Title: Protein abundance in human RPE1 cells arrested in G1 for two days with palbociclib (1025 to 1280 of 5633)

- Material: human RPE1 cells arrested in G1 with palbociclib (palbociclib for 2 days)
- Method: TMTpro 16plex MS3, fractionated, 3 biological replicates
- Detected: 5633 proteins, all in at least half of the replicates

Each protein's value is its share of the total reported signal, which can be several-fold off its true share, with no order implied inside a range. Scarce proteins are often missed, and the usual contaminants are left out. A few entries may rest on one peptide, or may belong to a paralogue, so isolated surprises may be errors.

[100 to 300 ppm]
Gene	Protein id	Protein name
AASDHPPT	Q9NRN7	L-aminoadipate-semialdehyde dehydrogenase-phosphopantetheinyl transferase
ABCD3	P28288	ATP-binding cassette sub-family D member 3
ACBD3	Q9H3P7	Golgi resident protein GCP60
ACSL3	O95573	Fatty acid CoA ligase Acsl3
ADSL	P30566	Adenylosuccinate lyase
ADSS2	P30520	Adenylosuccinate synthetase isozyme 2
AFAP1	Q8N556	Actin filament-associated protein 1
AHCYL1	O43865	S-adenosylhomocysteine hydrolase-like protein 1
AHSA1	O95433	Activator of 90 kDa heat shock protein ATPase homolog 1
AIP	O00170	AH receptor-interacting protein
AK3	Q9UIJ7	GTP:AMP phosphotransferase AK3, mitochondrial
AP1B1	Q10567	AP-1 complex subunit beta-1
AP2A2	O94973	AP-2 complex subunit alpha-2
API5	Q9BZZ5	Apoptosis inhibitor 5
ARHGAP18	Q8N392	Rho GTPase-activating protein 18
ARPC1A	Q92747	Actin-related protein 2/3 complex subunit 1A
ATP5PB	P24539	ATP synthase peripheral stalk subunit b, mitochondrial
ATXN2	Q99700	Ataxin-2
ATXN2L	Q8WWM7	Ataxin-2-like protein
BLMH	Q13867	Bleomycin hydrolase
BPNT1	O95861	3'(2'),5'-bisphosphate nucleotidase 1
BPNT2	Q9NX62	Golgi-resident adenosine 3',5'-bisphosphate 3'-phosphatase
BUB3	O43684	Mitotic checkpoint protein BUB3
CAMK2D	Q13557	Calcium/calmodulin-dependent protein kinase type II subunit delta
CD9	P21926	CD9 antigen
CDC42BPB	Q9Y5S2	Serine/threonine-protein kinase MRCK beta
CDK4	P11802	Cyclin-dependent kinase 4
CEBPZ	Q03701	CCAAT/enhancer-binding protein zeta
CHCHD3	Q9NX63	MICOS complex subunit MIC19
CIAPIN1	Q6FI81	Anamorsin
CIRBP	Q14011	Cold-inducible RNA-binding protein
CNOT1	A5YKK6	CCR4-NOT transcription complex subunit 1
COPG2	Q9UBF2	Coatomer subunit gamma-2
COPS6	Q7L5N1	COP9 signalosome complex subunit 6
CORO1B	Q9BR76	Coronin-1B
COX7A2	P14406	Cytochrome c oxidase subunit 7A2, mitochondrial
CPNE1	Q99829	Copine-1
CPSF6	Q16630	Cleavage and polyadenylation specificity factor subunit 6
CRKL	P46109	Crk-like protein
CRTAP	O75718	Cartilage-associated protein
CSK	P41240	Tyrosine-protein kinase CSK
CSNK2A1	P68400	Casein kinase II subunit alpha
CYRIB	Q9NUQ9	CYFIP-related Rac1 interactor B
DAB2	P98082	Disabled homolog 2
DCTN3	O75935	Dynactin subunit 3
DDAH1	O94760	N(G),N(G)-dimethylarginine dimethylaminohydrolase 1
DDTL	A6NHG4	D-dopachrome decarboxylase-like protein
DDX18	Q9NVP1	ATP-dependent RNA helicase DDX18
DDX23	Q9BUQ8	Probable ATP-dependent RNA helicase DDX23
DHX30	Q7L2E3	ATP-dependent RNA helicase DHX30
DNAJA1	P31689	DnaJ homolog subfamily A member 1
DNAJB1	P25685	DnaJ homolog subfamily B member 1
DNAJC13	O75165	DnaJ homolog subfamily C member 13
DNAJC3	Q13217	DnaJ homolog subfamily C member 3
DNAJC7	Q99615	DnaJ homolog subfamily C member 7
DNMBP	Q6XZF7	Dynamin-binding protein
DOCK7	Q96N67	Dedicator of cytokinesis protein 7
DRG1	Q9Y295	Developmentally-regulated GTP-binding protein 1
DYNC1LI2	O43237	Cytoplasmic dynein 1 light intermediate chain 2
DYNLL1	P63167	Dynein light chain 1, cytoplasmic
ECE1	P42892	Endothelin-converting enzyme 1
EEF1E1	O43324	Eukaryotic translation elongation factor 1 epsilon-1
EFHD2	Q96C19	EF-hand domain-containing protein D2
EIF1AY	O14602	Eukaryotic translation initiation factor 1A, Y-chromosomal
EIF1B	O60739	Eukaryotic translation initiation factor 1b
EIF2AK2	P19525	Interferon-induced, double-stranded RNA-activated protein kinase
EIF2B1	Q14232	Translation initiation factor eIF2B subunit alpha
EIF3G	O75821	Eukaryotic translation initiation factor 3 subunit G
EIF4E	P06730	Eukaryotic translation initiation factor 4E
EIF4G3	O43432	Eukaryotic translation initiation factor 4 gamma 3
EIF6	P56537	Eukaryotic translation initiation factor 6
ELAVL1	Q15717	ELAV-like protein 1
ENAH	Q8N8S7	Protein enabled homolog
ERAP1	Q9NZ08	Endoplasmic reticulum aminopeptidase 1
ERO1A	Q96HE7	ERO1-like protein alpha
ETFB	P38117	Electron transfer flavoprotein subunit beta
EXOC1	Q9NV70	Exocyst complex component 1
FADS2	O95864	Acyl-CoA 6-desaturase
FBLIM1	Q8WUP2	Filamin-binding LIM protein 1
FBN1	P35555	Fibrillin-1
FDPS	P14324	Farnesyl pyrophosphate synthase
FGD4	Q96M96	FYVE, RhoGEF and PH domain-containing protein 4
FKBP10	Q96AY3	Peptidyl-prolyl cis-trans isomerase FKBP10
FKBP3	Q00688	Peptidyl-prolyl cis-trans isomerase FKBP3
FKBP9	O95302	Peptidyl-prolyl cis-trans isomerase FKBP9
G3BP2	Q9UN86	Ras GTPase-activating protein-binding protein 2
GAR1	Q9NY12	H/ACA ribonucleoprotein complex subunit 1
GBP1	P32455	Guanylate-binding protein 1
GFM1	Q96RP9	Elongation factor G, mitochondrial
GIGYF2	Q6Y7W6	GRB10-interacting GYF protein 2
GMFB	P60983	Glia maturation factor beta
GOPC	Q9HD26	Golgi-associated PDZ and coiled-coil motif-containing protein
GPRC5A	Q8NFJ5	Retinoic acid-induced protein 3
GRSF1	Q12849	G-rich sequence factor 1
GSR	P00390	Glutathione reductase, mitochondrial
GSS	P48637	Glutathione synthetase
GTF2F2	P13984	General transcription factor IIF subunit 2
GTPBP4	Q9BZE4	GTP-binding protein 4
H2AZ1	P0C0S5	Histone H2A.Z
HADH	Q16836	Hydroxyacyl-coenzyme A dehydrogenase, mitochondrial
HCFC1	P51610	Host cell factor 1
HEATR1	Q9H583	HEAT repeat-containing protein 1
HLA-A	P04439	HLA class I histocompatibility antigen, A alpha chain
HMGN2	P05204	Non-histone chromosomal protein HMG-17
HMOX2	P30519	Heme oxygenase 2
HNRNPA3	P51991	Heterogeneous nuclear ribonucleoprotein A3
HNRNPH3	P31942	Heterogeneous nuclear ribonucleoprotein H3
HNRNPUL1	Q9BUJ2	Heterogeneous nuclear ribonucleoprotein U-like protein 1
HP1BP3	Q5SSJ5	Heterochromatin protein 1-binding protein 3
HSD17B12	Q53GQ0	Very-long-chain 3-oxoacyl-CoA reductase
IDH3A	P50213	Isocitrate dehydrogenase [NAD] subunit alpha, mitochondrial
IKBKB	O14920	Inhibitor of nuclear factor kappa-B kinase subunit beta
IPO9	Q96P70	Importin-9
ITGB5	P18084	Integrin beta-5
KANK2	Q63ZY3	KN motif and ankyrin repeat domain-containing protein 2
KIFBP	Q96EK5	KIF-binding protein
LAMP2	P13473	Lysosome-associated membrane glycoprotein 2
LIMCH1	Q9UPQ0	LIM and calponin homology domains-containing protein 1
LIPA	P38571	Lysosomal acid lipase/cholesteryl ester hydrolase
LONP1	P36776	Lon protease homolog, mitochondrial
LRBA	P50851	Lipopolysaccharide-responsive and beige-like anchor protein
LUZP1	Q86V48	Leucine zipper protein 1
LYPLA2	O95372	Acyl-protein thioesterase 2
MAP4K5	Q9Y4K4	Mitogen-activated protein kinase kinase kinase kinase 5
MARCKS	P29966	Myristoylated alanine-rich C-kinase substrate
MAT2B	Q9NZL9	Methionine adenosyltransferase 2 subunit beta
MBNL1	Q9NR56	Muscleblind-like protein 1
MCM2	P49736	DNA replication licensing factor MCM2
MCM6	Q14566	DNA replication licensing factor MCM6
METAP1	P53582	Methionine aminopeptidase 1
MGST1	P10620	Microsomal glutathione S-transferase 1
MMP14	P50281	Matrix metalloproteinase-14
MRPS27	Q92552	Small ribosomal subunit protein mS27
MRPS7	Q9Y2R9	Small ribosomal subunit protein uS7m
MTCH2	Q9Y6C9	Mitochondrial carrier homolog 2
MTHFD2	P13995	Bifunctional methylenetetrahydrofolate dehydrogenase/cyclohydrolase, mitochondrial
MTREX	P42285	Exosome RNA helicase MTR4
MYO18A	Q92614	Unconventional myosin-XVIIIa
NACA	E9PAV3	Nascent polypeptide-associated complex subunit alpha, muscle-specific form
NAPA	P54920	Alpha-soluble NSF attachment protein
NAPG	Q99747	Gamma-soluble NSF attachment protein
NASP	P49321	Nuclear autoantigenic sperm protein
NDUFA9	Q16795	NADH dehydrogenase [ubiquinone] 1 alpha subcomplex subunit 9, mitochondrial
NDUFS2	O75306	NADH dehydrogenase [ubiquinone] iron-sulfur protein 2, mitochondrial
NDUFS3	O75489	NADH dehydrogenase [ubiquinone] iron-sulfur protein 3, mitochondrial
NEK9	Q8TD19	Serine/threonine-protein kinase Nek9
NHLRC2	Q8NBF2	NHL repeat-containing protein 2
NPC2	P61916	NPC intracellular cholesterol transporter 2
NR4A3	Q92570	Nuclear receptor subfamily 4 group A member 3
NSFL1C	Q9UNZ2	NSFL1 cofactor p47
NUDT4	Q9NZJ9	Diphosphoinositol polyphosphate phosphohydrolase 2
NUFIP2	Q7Z417	FMR1-interacting protein NUFIP2
NUP98	P52948	Nuclear pore complex protein Nup98-Nup96
OSBP	P22059	Oxysterol-binding protein 1
OSTF1	Q92882	Osteoclast-stimulating factor 1
P4HA1	P13674	Prolyl 4-hydroxylase subunit alpha-1
PAFAH1B1	P43034	Platelet-activating factor acetylhydrolase IB subunit beta
PALM2AKAP2	Q9Y2D5	PALM2-AKAP2 fusion protein
PDHA1	P08559	Pyruvate dehydrogenase E1 component subunit alpha, somatic form, mitochondrial
PEX14	O75381	Peroxisomal membrane protein PEX14
PFDN2	Q9UHV9	Prefoldin subunit 2
PGAM5	Q96HS1	Serine/threonine-protein phosphatase PGAM5, mitochondrial
PGLS	O95336	6-phosphogluconolactonase
PLAT	P00750	Tissue-type plasminogen activator
PMPCA	Q10713	Mitochondrial-processing peptidase subunit alpha
PNMA2	Q9UL42	Paraneoplastic antigen Ma2
POLR2A	P24928	DNA-directed RNA polymerase II subunit RPB1
POLR2B	P30876	DNA-directed RNA polymerase II subunit RPB2
PPME1	Q9Y570	Protein phosphatase methylesterase 1
PRRC1	Q96M27	Protein PRRC1
PRXL2A	Q9BRX8	Peroxiredoxin-like 2A
PSMD5	Q16401	26S proteasome non-ATPase regulatory subunit 5
PSMD8	P48556	26S proteasome non-ATPase regulatory subunit 8
PSMD9	O00233	26S proteasome non-ATPase regulatory subunit 9
PTGR1	Q14914	Prostaglandin reductase 1
PTPN12	Q05209	Tyrosine-protein phosphatase non-receptor type 12
PUM3	Q15397	Pumilio homolog 3
RAB10	P61026	Ras-related protein Rab-10
RAB1B	Q9H0U4	Ras-related protein Rab-1B
RAB3GAP1	Q15042	Rab3 GTPase-activating protein catalytic subunit
RAB5C	P51148	Ras-related protein Rab-5C
RAB6A	P20340	Ras-related protein Rab-6A
RAD50	Q92878	DNA repair protein RAD50
RANBP1	P43487	Ran-specific GTPase-activating protein
RAP1A	P62834	Ras-related protein Rap-1A
RBM15	Q96T37	RNA-binding protein 15
RBM4B	Q9BQ04	RNA-binding protein 4B
RPA3	P35244	Replication protein A 14 kDa subunit
RPL28	P46779	Large ribosomal subunit protein eL28
RPS15	P62841	Small ribosomal subunit protein uS19
SART3	Q15020	Spliceosome associated factor 3, U4/U6 recycling protein
SEC14L2	O76054	SEC14-like protein 2
SEC23B	Q15437	Protein transport protein Sec23B
SEC61A1	P61619	Protein transport protein Sec61 subunit alpha isoform 1
SEMA7A	O75326	Semaphorin-7A
SERPINB6	P35237	Serpin B6
SERPINB8	P50452	Serpin B8
SF3A3	Q12874	Splicing factor 3A subunit 3
SH3GL1	Q99961	Endophilin-A2
SH3GLB1	Q9Y371	Endophilin-B1
SKIC2	Q15477	Superkiller complex protein 2
SKIC3	Q6PGP7	Superkiller complex protein 3
SLC25A13	Q9UJS0	Electrogenic aspartate/glutamate antiporter SLC25A13, mitochondrial
SLC2A1	P11166	Solute carrier family 2, facilitated glucose transporter member 1
SLK	Q9H2G2	STE20-like serine/threonine-protein kinase
SMARCA5	O60264	SWI/SNF-related matrix-associated actin-dependent regulator of chromatin subfamily A member 5
SMARCC2	Q8TAQ2	SWI/SNF complex subunit SMARCC2
SMCHD1	A6NHR9	Structural maintenance of chromosomes flexible hinge domain-containing protein 1
SMU1	Q2TAY7	WD40 repeat-containing protein SMU1
SNX1	Q13596	Sorting nexin-1
SOD2	P04179	Superoxide dismutase [Mn], mitochondrial
SPAG9	O60271	C-Jun-amino-terminal kinase-interacting protein 4
SPARC	P09486	SPARC
SRI	P30626	Sorcin
SRP72	O76094	Signal recognition particle subunit SRP72
SRP9	P49458	Signal recognition particle 9 kDa protein
SRRM2	Q9UQ35	Serine/arginine repetitive matrix protein 2
SRSF9	Q13242	Serine/arginine-rich splicing factor 9
STAM2	O75886	Signal transducing adapter molecule 2
STAU1	O95793	Double-stranded RNA-binding protein Staufen homolog 1
STK24	Q9Y6E0	Serine/threonine-protein kinase 24
STT3B	Q8TCJ2	Dolichyl-diphosphooligosaccharide--protein glycosyltransferase subunit STT3B
SUCLA2	Q9P2R7	Succinate--CoA ligase [ADP-forming] subunit beta, mitochondrial
SUMO2	P61956	Small ubiquitin-related modifier 2
SWAP70	Q9UH65	Switch-associated protein 70
TAX1BP3	O14907	Tax1-binding protein 3
TBC1D15	Q8TC07	TBC1 domain family member 15
TBCA	O75347	Tubulin-specific chaperone A
TBCB	Q99426	Tubulin-folding cofactor B
TCOF1	Q13428	Treacle protein
THOP1	P52888	Thimet oligopeptidase
TIPRL	O75663	TIP41-like protein
TNS1	Q9HBL0	Tensin-1
TOMM40	O96008	Mitochondrial import receptor subunit TOM40 homolog
TP53BP1	Q12888	TP53-binding protein 1
TP53I3	Q53FA7	Quinone oxidoreductase PIG3
TPM4	P67936	Tropomyosin alpha-4 chain
TPP2	P29144	Tripeptidyl-peptidase 2
TRIP12	Q14669	E3 ubiquitin-protein ligase TRIP12
TSG101	Q99816	Tumor susceptibility gene 101 protein
TTLL12	Q14166	Tubulin--tyrosine ligase-like protein 12
TXNDC9	O14530	Thioredoxin domain-containing protein 9
TXNL1	O43396	Thioredoxin-like protein 1
UBE2K	P61086	Ubiquitin-conjugating enzyme E2 K
UFD1	Q92890	Ubiquitin recognition factor in ER-associated degradation protein 1
UQCRB	P14927	Cytochrome b-c1 complex subunit 7
UROD	P06132	Uroporphyrinogen decarboxylase
USP10	Q14694	Ubiquitin carboxyl-terminal hydrolase 10
USP15	Q9Y4E8	Ubiquitin carboxyl-terminal hydrolase 15
VTA1	Q9NP79	Vacuolar protein sorting-associated protein VTA1 homolog
XPOT	O43592	Exportin-T
XRN2	Q9H0D6	5'-3' exoribonuclease 2
YKT6	O15498	Synaptobrevin homolog YKT6
YLPM1	P49750	YLP motif-containing protein 1
YTHDF2	Q9Y5A9	YTH domain-containing family protein 2
ZFR	Q96KR1	Zinc finger RNA-binding protein